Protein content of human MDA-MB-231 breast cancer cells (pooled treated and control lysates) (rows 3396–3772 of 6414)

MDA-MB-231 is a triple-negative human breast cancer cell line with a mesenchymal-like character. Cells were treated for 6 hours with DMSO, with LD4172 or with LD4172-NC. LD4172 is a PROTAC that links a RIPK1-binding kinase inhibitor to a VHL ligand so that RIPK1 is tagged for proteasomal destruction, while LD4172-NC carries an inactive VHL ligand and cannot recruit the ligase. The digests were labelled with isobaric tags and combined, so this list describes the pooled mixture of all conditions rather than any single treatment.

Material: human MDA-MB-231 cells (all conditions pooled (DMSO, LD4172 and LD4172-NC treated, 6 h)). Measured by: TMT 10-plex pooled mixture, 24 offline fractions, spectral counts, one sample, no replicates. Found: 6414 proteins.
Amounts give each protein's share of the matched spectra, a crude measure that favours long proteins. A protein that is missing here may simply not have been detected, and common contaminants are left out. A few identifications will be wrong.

3396. MRI1 [88 ppm]
3397. TUBGCP2 [88 ppm]
3398. VRK1 [88 ppm]
3399. SEMA3C [88 ppm]
3400. RBBP8 [88 ppm]
3401. ADO [88 ppm]
3402. CIC [88 ppm]
3403. TRIM47 [88 ppm]
3404. NGLY1 [88 ppm]
3405. LRCH3 [88 ppm]
3406. APIP [88 ppm]
3407. ALKBH8 [88 ppm]
3408. EXOSC8 [88 ppm]
3409. ERCC4 [88 ppm]
3410. MRPS27 [88 ppm]
3411. TRUB1 [88 ppm]
3412. MRPL1 [88 ppm]
3413. NLN [88 ppm]
3414. PDPK1 [88 ppm]
3415. TMEM245 [88 ppm]
3416. DDX56 [88 ppm]
3417. RRN3 [88 ppm]
3418. GTSE1 [88 ppm]
3419. C9orf78 [88 ppm]
3420. LMCD1 [88 ppm]
3421. THYN1 [88 ppm]
3422. KAT14 [88 ppm]
3423. SMPD4 [88 ppm]
3424. BSDC1 [88 ppm]
3425. RLIM [88 ppm]
3426. RIC8B [88 ppm]
3427. RPRD1B [88 ppm]
3428. DMAP1 [88 ppm]
3429. SLC38A10 [88 ppm]
3430. DDX31 [88 ppm]
3431. BICC1 [88 ppm]
3432. CDC42EP4 [88 ppm]
3433. ASAP3 [88 ppm]
3434. DMXL2 [88 ppm]
3435. MCU [88 ppm]
3436. CNTROB [88 ppm]
3437. TGFB2 [88 ppm]
3438. ADK [88 ppm]
3439. BLM [88 ppm]
3440. CASP4 [88 ppm]
3441. APC [88 ppm]
3442. FDXR [88 ppm]
3443. TFE3 [88 ppm]
3444. ATF7 [88 ppm]
3445. NR2F6 [88 ppm]
3446. ATE1 [88 ppm]
3447. CLSTN1 [88 ppm]
3448. URI1 [88 ppm]
3449. SPAG7 [88 ppm]
3450. GMDS [88 ppm]
3451. TGFB1I1 [88 ppm]
3452. SPINT1 [88 ppm]
3453. RNMT [88 ppm]
3454. RELB [88 ppm]
3455. TAGLN [88 ppm]
3456. IK [88 ppm]
3457. HEATR6 [88 ppm]
3458. SUPV3L1 [88 ppm]
3459. RBM45 [88 ppm]
3460. FBXO11 [88 ppm]
3461. TRMT1L [88 ppm]
3462. FASTKD5 [88 ppm]
3463. SDE2 [88 ppm]
3464. TTC19 [88 ppm]
3465. SNX30 [88 ppm]
3466. PLD1 [88 ppm]
3467. YOD1 [88 ppm]
3468. MAGI3 [88 ppm]
3469. EIPR1 [88 ppm]
3470. ZMYND11 [88 ppm]
3471. SNX17 [88 ppm]
3472. LARS2 [88 ppm]
3473. ORC2 [88 ppm]
3474. SLC30A1 [88 ppm]
3475. CCND3 [88 ppm]
3476. LOXL2 [88 ppm]
3477. ACBD6 [88 ppm]
3478. AP3M1 [88 ppm]
3479. CNOT11 [88 ppm]
3480. COG5 [88 ppm]
3481. PPP6R1 [88 ppm]
3482. HMCES [88 ppm]
3483. RUSF1 [88 ppm]
3484. BORCS6 [88 ppm]
3485. GPATCH1 [88 ppm]
3486. ANKRD27 [88 ppm]
3487. SECISBP2 [88 ppm]
3488. PAWR [88 ppm]
3489. MMTAG2 [88 ppm]
3490. ZBTB1 [88 ppm]
3491. OSBPL6 [88 ppm]
3492. NIF3L1 [88 ppm]
3493. PSME3IP1 [88 ppm]
3494. PDCL3 [88 ppm]
3495. MSTO1 [88 ppm]
3496. LCLAT1 [77 ppm]
3497. MRPL43 [77 ppm]
3498. TTC39C [77 ppm]
3499. MTERF4 [77 ppm]
3500. ARMC9 [77 ppm]
3501. CRELD2 [77 ppm]
3502. Cysteine and histidine-rich protein 1 (Q6ZMK1) [77 ppm]
3503. MAVS [77 ppm]
3504. MBLAC2 [77 ppm]
3505. NCAPH2 [77 ppm]
3506. RABL6 [77 ppm]
3507. TBCEL [77 ppm]
3508. TBCK [77 ppm]
3509. COPS2 [77 ppm]
3510. NPC2 [77 ppm]
3511. DCAF7 [77 ppm]
3512. CSNK2B [77 ppm]
3513. UBXN1 [77 ppm]
3514. MGAT2 [77 ppm]
3515. SMARCB1 [77 ppm]
3516. PPP1R8 [77 ppm]
3517. CHAF1B [77 ppm]
3518. HDAC1 [77 ppm]
3519. FHL3 [77 ppm]
3520. MRPL58 [77 ppm]
3521. NBR1 [77 ppm]
3522. NDUFA9 [77 ppm]
3523. AP5B1 [77 ppm]
3524. WDR20 [77 ppm]
3525. SNRNP40 [77 ppm]
3526. SETD7 [77 ppm]
3527. UPRT [77 ppm]
3528. TMEM9 [77 ppm]
3529. ABI2 [77 ppm]
3530. BABAM2 [77 ppm]
3531. P4HTM [77 ppm]
3532. DUS2 [77 ppm]
3533. OCIAD1 [77 ppm]
3534. GID8 [77 ppm]
3535. HEBP1 [77 ppm]
3536. TIMMDC1 [77 ppm]
3537. CBX8 [77 ppm]
3538. WDR41 [77 ppm]
3539. TBC1D17 [77 ppm]
3540. STEEP1 [77 ppm]
3541. TRABD [77 ppm]
3542. SAP130 [77 ppm]
3543. MRPL9 [77 ppm]
3544. SGPP1 [77 ppm]
3545. NOC4L [77 ppm]
3546. SLC9A7 [77 ppm]
3547. FYTTD1 [77 ppm]
3548. CCDC43 [77 ppm]
3549. YTHDC1 [77 ppm]
3550. FBXL18 [77 ppm]
3551. CDCA5 [77 ppm]
3552. ARHGDIB [77 ppm]
3553. FAM136A [77 ppm]
3554. LENG1 [77 ppm]
3555. TPD52 [77 ppm]
3556. MAOA [77 ppm]
3557. LIG4 [77 ppm]
3558. PGP [77 ppm]
3559. PLAAT3 [77 ppm]
3560. MYH14 [77 ppm]
3561. AKT1 [77 ppm]
3562. LYN [77 ppm]
3563. RAB8B [77 ppm]
3564. WWP2 [77 ppm]
3565. PTPRM [77 ppm]
3566. TCIRG1 [77 ppm]
3567. SKIC2 [77 ppm]
3568. RAB12 [77 ppm]
3569. RAI1 [77 ppm]
3570. SARDH [77 ppm]
3571. PLEKHG3 [77 ppm]
3572. PPP6C [77 ppm]
3573. CDK5 [77 ppm]
3574. ANKRD28 [77 ppm]
3575. ATP8B1 [77 ppm]
3576. NUAK1 [77 ppm]
3577. TBC1D12 [77 ppm]
3578. GSDME [77 ppm]
3579. PRMT3 [77 ppm]
3580. ABCB7 [77 ppm]
3581. PPP6R2 [77 ppm]
3582. SRSF10 [77 ppm]
3583. PRKRA [77 ppm]
3584. B3GAT3 [77 ppm]
3585. PHF14 [77 ppm]
3586. CCNB2 [77 ppm]
3587. HARS2 [77 ppm]
3588. GNA12 [77 ppm]
3589. ARRB1 [77 ppm]
3590. BCAS2 [77 ppm]
3591. MRPL19 [77 ppm]
3592. CRKL [77 ppm]
3593. ACADSB [77 ppm]
3594. MPG [77 ppm]
3595. FBLN1 [77 ppm]
3596. CFAP97 [77 ppm]
3597. NID1 [77 ppm]
3598. ESD [77 ppm]
3599. CSF1 [77 ppm]
3600. FTH1 [77 ppm]
3601. PLAU [77 ppm]
3602. PLPBP [77 ppm]
3603. SMNDC1 [77 ppm]
3604. PPP1R37 [77 ppm]
3605. FAM98A [77 ppm]
3606. RNASEH2A [77 ppm]
3607. MED6 [77 ppm]
3608. TRIM3 [77 ppm]
3609. NUDT21 [77 ppm]
3610. POLR1G [77 ppm]
3611. CASC3 [77 ppm]
3612. PSMD14 [77 ppm]
3613. CBX4 [77 ppm]
3614. ARHGAP32 [77 ppm]
3615. MBD2 [77 ppm]
3616. ETNK1 [77 ppm]
3617. NDEL1 [77 ppm]
3618. DPF2 [77 ppm]
3619. NHSL3 [77 ppm]
3620. SPATA2 [77 ppm]
3621. MTRR [77 ppm]
3622. CLCC1 [77 ppm]
3623. UBQLN1 [77 ppm]
3624. ARMC1 [77 ppm]
3625. DECR2 [77 ppm]
3626. PNPLA8 [77 ppm]
3627. ZFYVE1 [77 ppm]
3628. CNOT10 [77 ppm]
3629. ESRP2 [77 ppm]
3630. PCIF1 [77 ppm]
3631. SIL1 [77 ppm]
3632. ZC3H12C [77 ppm]
3633. UPF3B [77 ppm]
3634. THUMPD3 [77 ppm]
3635. TEP1 [77 ppm]
3636. CDK5RAP1 [77 ppm]
3637. MCCC1 [77 ppm]
3638. EIF4E2 [77 ppm]
3639. SNX18 [77 ppm]
3640. LENG8 [77 ppm]
3641. PDLIM2 [77 ppm]
3642. SYAP1 [77 ppm]
3643. PIGT [77 ppm]
3644. DIS3L [77 ppm]
3645. TRPM4 [77 ppm]
3646. SNIP1 [77 ppm]
3647. TTC13 [77 ppm]
3648. ANKRD52 [77 ppm]
3649. GPALPP1 [77 ppm]
3650. PHF6 [77 ppm]
3651. MTSS2 [77 ppm]
3652. SASS6 [77 ppm]
3653. STK24 [77 ppm]
3654. LYPLA1 [77 ppm]
3655. INTS3 [77 ppm]
3656. EXOSC1 [77 ppm]
3657. SC5D [77 ppm]
3658. ARPP19 [77 ppm]
3659. GNAZ [77 ppm]
3660. OAS3 [77 ppm]
3661. TEX264 [77 ppm]
3662. ZNF281 [77 ppm]
3663. KLHL20 [77 ppm]
3664. LRCH1 [77 ppm]
3665. CEP164 [77 ppm]
3666. PHF8 [77 ppm]
3667. HDAC6 [77 ppm]
3668. FRMD4A [77 ppm]
3669. POLR3B [77 ppm]
3670. TIMM13 [77 ppm]
3671. DNA-directed RNA polymerases I and III subunit RPAC2 (Q9Y2S0) [77 ppm]
3672. CST3 [77 ppm]
3673. CZIB [77 ppm]
3674. RAB33B [77 ppm]
3675. PARD6B [77 ppm]
3676. SSBP4 [77 ppm]
3677. PRXL2A [77 ppm]
3678. PFDN5 [77 ppm]
3679. MYADM [77 ppm]
3680. RNASEH2C [77 ppm]
3681. COPZ1 [77 ppm]
3682. NAA20 [77 ppm]
3683. PSEN1 [77 ppm]
3684. RPL35 [77 ppm]
3685. PSMB9 [77 ppm]
3686. RPS17 [77 ppm]
3687. DARS2 [77 ppm]
3688. SPOUT1 [77 ppm]
3689. GULP1 [77 ppm]
3690. NDUFA2 [77 ppm]
3691. HSPA12A [77 ppm]
3692. DAPK3 [77 ppm]
3693. TRIM24 [77 ppm]
3694. BACH1 [77 ppm]
3695. SLC25A6 [77 ppm]
3696. NR2F2 [77 ppm]
3697. YTHDF2 [77 ppm]
3698. GNA13 [77 ppm]
3699. MORF4L1 [77 ppm]
3700. TCEA2 [77 ppm]
3701. GCDH [77 ppm]
3702. TRIM2 [77 ppm]
3703. POM121C/POM121 [77 ppm]
3704. PLPP3 [77 ppm]
3705. TOM1 [77 ppm]
3706. PALM [77 ppm]
3707. NDUFB4 [77 ppm]
3708. LSM8 [77 ppm]
3709. HMGN1 [77 ppm]
3710. GPX1 [77 ppm]
3711. H1-0 [77 ppm]
3712. UCHL3 [77 ppm]
3713. RPL9 [77 ppm]
3714. SRP14 [77 ppm]
3715. CDKN1A [77 ppm]
3716. DDX49 [77 ppm]
3717. F11R [77 ppm]
3718. CHMP2B [77 ppm]
3719. KAT7 [77 ppm]
3720. DAXX [77 ppm]
3721. HMMR [77 ppm]
3722. USP1 [77 ppm]
3723. SH3D19 [77 ppm]
3724. HDAC4 [77 ppm]
3725. RILPL1 [77 ppm]
3726. NCBP3 [77 ppm]
3727. CTU2 [77 ppm]
3728. TRIP4 [77 ppm]
3729. PWP2 [77 ppm]
3730. POLD3 [77 ppm]
3731. LRRC14 [77 ppm]
3732. RAPGEF1 [77 ppm]
3733. NCOA4 [77 ppm]
3734. THOC5 [77 ppm]
3735. EFEMP1 [77 ppm]
3736. DHODH [77 ppm]
3737. DENND2B [77 ppm]
3738. PTEN [77 ppm]
3739. DNA2 [77 ppm]
3740. MBD4 [77 ppm]
3741. PPOX [77 ppm]
3742. TAF6 [77 ppm]
3743. POLD2 [77 ppm]
3744. CBX5 [77 ppm]
3745. TSFM [77 ppm]
3746. ABL2 [77 ppm]
3747. STAT6 [77 ppm]
3748. SREBF1 [77 ppm]
3749. RXRB [77 ppm]
3750. BMP1 [77 ppm]
3751. PCCA [77 ppm]
3752. ERBB2 [77 ppm]
3753. ADGRL2 [77 ppm]
3754. TRIM16 [77 ppm]
3755. ZRANB2 [77 ppm]
3756. WWC2 [77 ppm]
3757. CNOT4 [77 ppm]
3758. LRIF1 [77 ppm]
3759. CFDP1 [77 ppm]
3760. DCTN4 [77 ppm]
3761. CDC23 [77 ppm]
3762. TPCN1 [77 ppm]
3763. ABT1 [77 ppm]
3764. ERGIC3 [77 ppm]
3765. NOSIP [77 ppm]
3766. ZNF330 [77 ppm]
3767. OARD1 [77 ppm]
3768. RAD54B [77 ppm]
3769. IVNS1ABP [77 ppm]
3770. IST1 [77 ppm]
3771. REEP5 [77 ppm]
3772. EWSR1 [77 ppm]